**Caenorhabditis elegans dpy-26 (Condensin complex subunit dpy-26)**

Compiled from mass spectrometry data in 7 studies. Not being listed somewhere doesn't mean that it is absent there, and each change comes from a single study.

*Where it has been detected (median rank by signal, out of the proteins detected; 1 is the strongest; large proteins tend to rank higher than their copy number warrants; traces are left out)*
- whole animal  rank 2900 of 6000 (1 study)
- young adult  rank 3000 of 5400 (1 study)
- whole organism  rank 2600 of 4200 (2 studies, 2200 to 3000)

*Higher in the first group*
- insoluble protein aggregates from Caenorhabditis elegans | day 6 vs day 0, wild type | 2.9-fold (n=3)
- whole Caenorhabditis elegans worms | ufd-3 mutant vs wild type | 2.2-fold (n=3)
- whole adult Caenorhabditis elegans worms fed E. coli HT115 | adult day 12 vs adult day 2, both control RNAi | 3-fold (n=5)

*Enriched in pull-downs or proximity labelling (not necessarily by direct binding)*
- streptavidin pull-downs of biotinylated proteins from whole Caenorhabditis elegans animals | DAF-16::TurboID pull-down vs control line pull-down, wild-type background | 32-fold (n=3)
- streptavidin pull-downs of biotinylated proteins from whole Caenorhabditis elegans animals | DAF-16::TurboID pull-down in daf-2(e1370) vs control line pull-down | 55-fold (n=3)